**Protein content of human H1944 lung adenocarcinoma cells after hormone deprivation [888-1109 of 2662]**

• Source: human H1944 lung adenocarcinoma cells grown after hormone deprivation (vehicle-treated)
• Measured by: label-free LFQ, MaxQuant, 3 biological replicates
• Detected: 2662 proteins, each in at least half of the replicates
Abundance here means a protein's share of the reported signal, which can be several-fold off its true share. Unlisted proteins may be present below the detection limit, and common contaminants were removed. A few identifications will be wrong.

| gene name | protein name | share (%) | detected in |
| --- | --- | --- | --- |
| VAC14 | Protein VAC14 homolog | 0.019 | 3/3 |
| PSMD13 | 26S proteasome non-ATPase regulatory subunit 13 | 0.019 | 3/3 |
| TSFM | Elongation factor Ts, mitochondrial | 0.019 | 3/3 |
| DNAJC8 | DnaJ homolog subfamily C member 8 | 0.019 | 3/3 |
| OTUB1 | Ubiquitin thioesterase OTUB1 | 0.019 | 3/3 |
| S100A8 | Protein S100-A8 | 0.019 | 3/3 |
| NDUFC2/NDUFC2-KCTD14 | NADH dehydrogenase [ubiquinone] 1 subunit C2 | 0.019 | 2/3 |
| CTNNA1 | Catenin alpha-1 | 0.019 | 3/3 |
| CAPG | Macrophage-capping protein | 0.019 | 3/3 |
| PIR | Pirin | 0.019 | 3/3 |
| CHP1 | Calcineurin B homologous protein 1 | 0.019 | 3/3 |
| ACAA2 | 3-ketoacyl-CoA thiolase, mitochondrial | 0.019 | 3/3 |
| DTYMK | Thymidylate kinase | 0.019 | 3/3 |
| PPM1G | Protein phosphatase 1G | 0.019 | 3/3 |
| XPO1 | Exportin-1 | 0.019 | 3/3 |
| TPP1 | Tripeptidyl-peptidase 1 | 0.019 | 3/3 |
| IDH3B | Isocitrate dehydrogenase [NAD] subunit beta, mitochondrial | 0.019 | 3/3 |
| HNRNPUL2 | Heterogeneous nuclear ribonucleoprotein U-like protein 2 | 0.019 | 3/3 |
| BRI3BP | BRI3-binding protein | 0.019 | 3/3 |
| CSNK2B | Casein kinase II subunit beta | 0.019 | 3/3 |
| EIF3F | Eukaryotic translation initiation factor 3 subunit F | 0.019 | 3/3 |
| SEPTIN9 | Septin-9 | 0.019 | 3/3 |
| GLG1 | Golgi apparatus protein 1 | 0.019 | 3/3 |
| LGALS3BP | Galectin-3-binding protein | 0.019 | 3/3 |
| SUPT16H | FACT complex subunit SPT16 | 0.019 | 3/3 |
| HACD3 | Very-long-chain (3R)-3-hydroxyacyl-CoA dehydratase 3 | 0.019 | 3/3 |
| CD9 | CD9 antigen | 0.019 | 2/3 |
| SEPTIN7 | Septin-7 | 0.018 | 3/3 |
| DPYSL2 | Dihydropyrimidinase-related protein 2 | 0.018 | 3/3 |
| NDUFA7 | NADH dehydrogenase [ubiquinone] 1 alpha subcomplex subunit 7 | 0.018 | 3/3 |
| PITRM1 | Presequence protease, mitochondrial | 0.018 | 3/3 |
| PFDN5 | Prefoldin subunit 5 | 0.018 | 3/3 |
| GNAS | Guanine nucleotide-binding protein G(s) subunit alpha isoforms short | 0.018 | 3/3 |
| RHOF | Rho-related GTP-binding protein RhoF | 0.018 | 3/3 |
| NMT1 | Glycylpeptide N-tetradecanoyltransferase 1 | 0.018 | 3/3 |
| RAB5C | Ras-related protein Rab-5C | 0.018 | 3/3 |
| ASNS | Asparagine synthetase [glutamine-hydrolyzing] | 0.018 | 3/3 |
| ZYX | Zyxin | 0.018 | 3/3 |
| MMAB | Corrinoid adenosyltransferase MMAB | 0.018 | 3/3 |
| GGT1/GGT3P/GGT2P | Glutathione hydrolase 1 proenzyme | 0.018 | 3/3 |
| EIF2AK2 | Interferon-induced, double-stranded RNA-activated protein kinase | 0.018 | 3/3 |
| GBE1 | 1,4-alpha-glucan-branching enzyme | 0.018 | 3/3 |
| AP2M1 | AP-2 complex subunit mu | 0.018 | 3/3 |
| OLA1 | Obg-like ATPase 1 | 0.018 | 3/3 |
| PLIN3 | Perilipin-3 | 0.018 | 3/3 |
| DDX52 | Probable ATP-dependent RNA helicase DDX52 | 0.018 | 3/3 |
| VPS16 | Vacuolar protein sorting-associated protein 16 homolog | 0.018 | 2/3 |
| VASP | Vasodilator-stimulated phosphoprotein | 0.018 | 3/3 |
| TPD52L2 | Tumor protein D54 | 0.018 | 3/3 |
| CPNE3 | Copine-3 | 0.018 | 3/3 |
| VPS35 | Vacuolar protein sorting-associated protein 35 | 0.018 | 3/3 |
| RPA2 | Replication protein A 32 kDa subunit | 0.018 | 3/3 |
| CHTOP | Chromatin target of PRMT1 protein | 0.018 | 3/3 |
| ACOT13 | Acyl-coenzyme A thioesterase 13 | 0.018 | 3/3 |
| TMED7 | Transmembrane emp24 domain-containing protein 7 | 0.018 | 2/3 |
| SF3B3 | Splicing factor 3B subunit 3 | 0.018 | 3/3 |
| PON2 | Serum paraoxonase/arylesterase 2 | 0.018 | 3/3 |
| ELAVL1 | ELAV-like protein 1 | 0.018 | 3/3 |
| TMEM109 | Voltage-gated monoatomic cation channel TMEM109 | 0.018 | 3/3 |
| SAFB | Scaffold attachment factor B1 | 0.018 | 3/3 |
| SDSL | Serine dehydratase-like | 0.018 | 3/3 |
| FDFT1 | Squalene synthase | 0.018 | 3/3 |
| EIF3D | Eukaryotic translation initiation factor 3 subunit D | 0.017 | 3/3 |
| DCPS | m7GpppX diphosphatase | 0.017 | 3/3 |
| COPB2 | Coatomer subunit beta' | 0.017 | 3/3 |
| ACIN1 | Apoptotic chromatin condensation inducer in the nucleus | 0.017 | 3/3 |
| DDB1 | DNA damage-binding protein 1 | 0.017 | 3/3 |
| HADHB | Trifunctional enzyme subunit beta, mitochondrial | 0.017 | 3/3 |
| AGFG1 | Arf-GAP domain and FG repeat-containing protein 1 | 0.017 | 3/3 |
| CSNK2A1/CSNK2A3 | Casein kinase II subunit alpha | 0.017 | 3/3 |
| MAGOHB | Protein mago nashi homolog 2 | 0.017 | 3/3 |
| SEC23B | Protein transport protein Sec23B | 0.017 | 3/3 |
| PAPSS2 | Bifunctional 3'-phosphoadenosine 5'-phosphosulfate synthase 2 | 0.017 | 3/3 |
| APRT | Adenine phosphoribosyltransferase | 0.017 | 3/3 |
| HMGB3 | High mobility group protein B3 | 0.017 | 3/3 |
| POLR2H | DNA-directed RNA polymerases I, II, and III subunit RPABC3 | 0.017 | 3/3 |
| TIMM50 | Mitochondrial import inner membrane translocase subunit TIM50 | 0.017 | 3/3 |
| SLC16A1 | Monocarboxylate transporter 1 | 0.017 | 2/3 |
| CHORDC1 | Cysteine and histidine-rich domain-containing protein 1 | 0.017 | 3/3 |
| PFDN2 | Prefoldin subunit 2 | 0.017 | 3/3 |
| NUDT5 | ADP-sugar pyrophosphatase | 0.017 | 3/3 |
| COA3 | Cytochrome c oxidase assembly factor 3 homolog, mitochondrial | 0.017 | 3/3 |
| RBM3 | RNA-binding protein 3 | 0.017 | 3/3 |
| SRXN1 | Sulfiredoxin-1 | 0.017 | 3/3 |
| SMC1A | Structural maintenance of chromosomes protein 1A | 0.017 | 3/3 |
| ELOC | Elongin-C | 0.017 | 3/3 |
| SDF2L1 | Stromal cell-derived factor 2-like protein 1 | 0.017 | 3/3 |
| CAPN2 | Calpain-2 catalytic subunit | 0.017 | 3/3 |
| SNRNP200 | U5 small nuclear ribonucleoprotein 200 kDa helicase | 0.017 | 3/3 |
| ALDH9A1 | 4-trimethylaminobutyraldehyde dehydrogenase | 0.017 | 3/3 |
| CD55 | Complement decay-accelerating factor | 0.017 | 2/3 |
| PRPS1 | Ribose-phosphate pyrophosphokinase 1 | 0.017 | 3/3 |
| CAPZB | F-actin-capping protein subunit beta | 0.017 | 3/3 |
| UGT2B4 | UDP-glucuronosyltransferase 2B4 | 0.017 | 3/3 |
| GPC1 | Glypican-1 | 0.017 | 3/3 |
| DLAT | Dihydrolipoyllysine-residue acetyltransferase component of pyruvate dehydrogenase complex, mitochondrial | 0.017 | 3/3 |
| SRSF9 | Serine/arginine-rich splicing factor 9 | 0.017 | 3/3 |
| PAFAH1B1 | Platelet-activating factor acetylhydrolase IB subunit beta | 0.017 | 3/3 |
| CSDE1 | Cold shock domain-containing protein E1 | 0.017 | 3/3 |
| NUCB2 | Nucleobindin-2 | 0.017 | 3/3 |
| CLUH | Clustered mitochondria protein homolog | 0.017 | 3/3 |
| XRN2 | 5'-3' exoribonuclease 2 | 0.017 | 3/3 |
| ATP6V1A | V-type proton ATPase catalytic subunit A | 0.017 | 3/3 |
| PFKM | ATP-dependent 6-phosphofructokinase, muscle type | 0.017 | 3/3 |
| FBLL1 | RNA 2'-O-methyltransferase FBLL1 | 0.017 | 2/3 |
| CCDC47 | PAT complex subunit CCDC47 | 0.017 | 3/3 |
| IPO5 | Importin-5 | 0.017 | 3/3 |
| THOP1 | Thimet oligopeptidase | 0.017 | 3/3 |
| TWF2 | Twinfilin-2 | 0.017 | 3/3 |
| DNPH1 | 5-hydroxymethyl-dUMP N-hydrolase | 0.016 | 3/3 |
| HADH | Hydroxyacyl-coenzyme A dehydrogenase, mitochondrial | 0.016 | 3/3 |
| MUC5B | Mucin-5B | 0.016 | 3/3 |
| UBE2I | SUMO-conjugating enzyme UBC9 | 0.016 | 3/3 |
| ATL3 | Atlastin-3 | 0.016 | 3/3 |
| POR | NADPH--cytochrome P450 reductase | 0.016 | 3/3 |
| NAT10 | RNA cytidine acetyltransferase | 0.016 | 3/3 |
| MCFD2 | Multiple coagulation factor deficiency protein 2 | 0.016 | 3/3 |
| RAB1B | Ras-related protein Rab-1B | 0.016 | 3/3 |
| EEF1E1 | Eukaryotic translation elongation factor 1 epsilon-1 | 0.016 | 3/3 |
| PGRMC1 | Membrane-associated progesterone receptor component 1 | 0.016 | 3/3 |
| CDV3 | Protein CDV3 homolog | 0.016 | 3/3 |
| HEXIM1 | Protein HEXIM1 | 0.016 | 3/3 |
| GARS1 | Glycine--tRNA ligase | 0.016 | 3/3 |
| TMOD3 | Tropomodulin-3 | 0.016 | 3/3 |
| PNPT1 | Polyribonucleotide nucleotidyltransferase 1, mitochondrial | 0.016 | 3/3 |
| ACOT1 | Acyl-coenzyme A thioesterase 1 | 0.016 | 3/3 |
| ANXA10 | Annexin A10 | 0.016 | 3/3 |
| RFC2 | Replication factor C subunit 2 | 0.016 | 3/3 |
| IL18 | Interleukin-18 | 0.016 | 3/3 |
| AK1 | Adenylate kinase isoenzyme 1 | 0.016 | 3/3 |
| BZW1 | eIF5-mimic protein 2 | 0.016 | 3/3 |
| GNB2 | Guanine nucleotide-binding protein G(I)/G(S)/G(T) subunit beta-2 | 0.016 | 2/3 |
| ERO1A | ERO1-like protein alpha | 0.016 | 3/3 |
| PDCD6IP | Programmed cell death 6-interacting protein | 0.016 | 3/3 |
| PRPF8 | Pre-mRNA-processing-splicing factor 8 | 0.016 | 3/3 |
| NPEPPS | Puromycin-sensitive aminopeptidase | 0.016 | 3/3 |
| ENAH | Protein enabled homolog | 0.016 | 3/3 |
| API5 | Apoptosis inhibitor 5 | 0.016 | 3/3 |
| EDF1 | Endothelial differentiation-related factor 1 | 0.016 | 3/3 |
| GSPT1 | Eukaryotic peptide chain release factor GTP-binding subunit ERF3A | 0.016 | 3/3 |
| H1-1 | Histone H1.1 | 0.016 | 3/3 |
| DDX47 | Probable ATP-dependent RNA helicase DDX47 | 0.016 | 3/3 |
| RCC2 | Protein RCC2 | 0.016 | 3/3 |
| FXR1 | RNA-binding protein FXR1 | 0.016 | 3/3 |
| PPIF | Peptidyl-prolyl cis-trans isomerase F, mitochondrial | 0.016 | 3/3 |
| TUBA4A | Tubulin alpha-4A chain | 0.016 | 3/3 |
| BTF3L4 | Transcription factor BTF3 homolog 4 | 0.016 | 3/3 |
| CMPK1 | UMP-CMP kinase | 0.016 | 3/3 |
| MAPRE1 | Microtubule-associated protein RP/EB family member 1 | 0.016 | 3/3 |
| TOMM40 | Mitochondrial import receptor subunit TOM40 homolog | 0.016 | 3/3 |
| PECR | Peroxisomal trans-2-enoyl-CoA reductase | 0.015 | 3/3 |
| LSM14A | Protein LSM14 homolog A | 0.015 | 3/3 |
| PSMD3 | 26S proteasome non-ATPase regulatory subunit 3 | 0.015 | 3/3 |
| EIF3H | Eukaryotic translation initiation factor 3 subunit H | 0.015 | 3/3 |
| DPY30 | Protein dpy-30 homolog | 0.015 | 3/3 |
| CDK1 | Cyclin-dependent kinase 1 | 0.015 | 3/3 |
| SHTN1 | Shootin-1 | 0.015 | 3/3 |
| USP14 | Ubiquitin carboxyl-terminal hydrolase 14 | 0.015 | 3/3 |
| GOT1 | Aspartate aminotransferase, cytoplasmic | 0.015 | 3/3 |
| VPS29 | Vacuolar protein sorting-associated protein 29 | 0.015 | 3/3 |
| PSMD9 | 26S proteasome non-ATPase regulatory subunit 9 | 0.015 | 3/3 |
| APOL2 | Apolipoprotein L2 | 0.015 | 3/3 |
| EIF3M | Eukaryotic translation initiation factor 3 subunit M | 0.015 | 3/3 |
| PLSCR1 | Phospholipid scramblase 1 | 0.015 | 2/3 |
| SRP54 | Signal recognition particle subunit SRP54 | 0.015 | 3/3 |
| RNF213 | E3 ubiquitin-protein ligase RNF213 | 0.015 | 3/3 |
| METAP2 | Methionine aminopeptidase 2 | 0.015 | 3/3 |
| SF3A3 | Splicing factor 3A subunit 3 | 0.015 | 3/3 |
| FDXR | NADPH:adrenodoxin oxidoreductase, mitochondrial | 0.015 | 3/3 |
| RBM39 | RNA-binding protein 39 | 0.015 | 3/3 |
| PNN | Pinin | 0.015 | 3/3 |
| ACSL3 | Fatty acid CoA ligase Acsl3 | 0.015 | 3/3 |
| SNX3 | Sorting nexin-3 | 0.015 | 3/3 |
| TES | Testin | 0.015 | 3/3 |
| CARMIL1 | F-actin-uncapping protein LRRC16A | 0.015 | 3/3 |
| ALCAM | CD166 antigen | 0.015 | 3/3 |
| TXN2 | Thioredoxin, mitochondrial | 0.015 | 3/3 |
| NDUFS4 | NADH dehydrogenase [ubiquinone] iron-sulfur protein 4, mitochondrial | 0.015 | 3/3 |
| HDHD5 | Haloacid dehalogenase-like hydrolase domain-containing 5 | 0.015 | 3/3 |
| RECQL | ATP-dependent DNA helicase Q1 | 0.015 | 3/3 |
| FAM120A | Constitutive coactivator of PPAR-gamma-like protein 1 | 0.015 | 3/3 |
| LPCAT1 | Lysophosphatidylcholine acyltransferase 1 | 0.015 | 3/3 |
| PML | Protein PML | 0.015 | 3/3 |
| CTNNB1 | Catenin beta-1 | 0.015 | 3/3 |
| GMPS | GMP synthase [glutamine-hydrolyzing] | 0.015 | 3/3 |
| DDX39A | ATP-dependent RNA helicase DDX39A | 0.015 | 3/3 |
| DNAJA2 | DnaJ homolog subfamily A member 2 | 0.015 | 3/3 |
| ASAH1 | Acid ceramidase | 0.015 | 3/3 |
| DHCR24 | Delta(24)-sterol reductase | 0.015 | 3/3 |
| NAA15 | N-alpha-acetyltransferase 15, NatA auxiliary subunit | 0.015 | 3/3 |
| DENR | Density-regulated protein | 0.015 | 3/3 |
| SUGT1 | Protein SGT1 homolog | 0.015 | 3/3 |
| PSMB8 | Proteasome subunit beta type-8 | 0.015 | 3/3 |
| ACAD9 | Complex I assembly factor ACAD9, mitochondrial | 0.015 | 2/3 |
| CTSA | Lysosomal protective protein | 0.015 | 3/3 |
| COPE | Coatomer subunit epsilon | 0.015 | 3/3 |
| RAB21 | Ras-related protein Rab-21 | 0.015 | 3/3 |
| RPL37A | Large ribosomal subunit protein eL43 | 0.015 | 2/3 |
| SCCPDH | Saccharopine dehydrogenase-like oxidoreductase | 0.015 | 3/3 |
| RTRAF | RNA transcription, translation and transport factor protein | 0.015 | 3/3 |
| CD46 | Membrane cofactor protein | 0.015 | 3/3 |
| FLOT2 | Flotillin-2 | 0.015 | 3/3 |
| ARPC4 | Actin-related protein 2/3 complex subunit 4 | 0.015 | 3/3 |
| DBN1 | Drebrin | 0.015 | 3/3 |
| LSM8 | U6 snRNA-associated Sm-like protein LSm8 | 0.015 | 3/3 |
| SNRPB/SNRPN | Small nuclear ribonucleoprotein-associated proteins B and B' | 0.014 | 3/3 |
| FARSA | Phenylalanine--tRNA ligase alpha subunit | 0.014 | 3/3 |
| ALDH1B1 | Aldehyde dehydrogenase X, mitochondrial | 0.014 | 3/3 |
| TMEM205 | Transmembrane protein 205 | 0.014 | 2/3 |
| TMED4 | Transmembrane emp24 domain-containing protein 4 | 0.014 | 3/3 |
| TMEM70 | Transmembrane protein 70, mitochondrial | 0.014 | 2/3 |
| SRRM2 | Serine/arginine repetitive matrix protein 2 | 0.014 | 3/3 |
| POP1 | Ribonucleases P/MRP protein subunit POP1 | 0.014 | 3/3 |
| NDUFS1 | NADH-ubiquinone oxidoreductase 75 kDa subunit, mitochondrial | 0.014 | 3/3 |
| TCERG1 | Transcription elongation regulator 1 | 0.014 | 3/3 |
| NDUFA5 | NADH dehydrogenase [ubiquinone] 1 alpha subcomplex subunit 5 | 0.014 | 3/3 |
| PPP1CC | Serine/threonine-protein phosphatase PP1-gamma catalytic subunit | 0.014 | 3/3 |
| GPD2 | Glycerol-3-phosphate dehydrogenase, mitochondrial | 0.014 | 3/3 |
| TUBB4A | Tubulin beta-4A chain | 0.014 | 3/3 |
| SEPTIN2 | Septin-2 | 0.014 | 3/3 |
| USP7 | Ubiquitin carboxyl-terminal hydrolase 7 | 0.014 | 3/3 |
| ACTR2 | Actin-related protein 2 | 0.014 | 3/3 |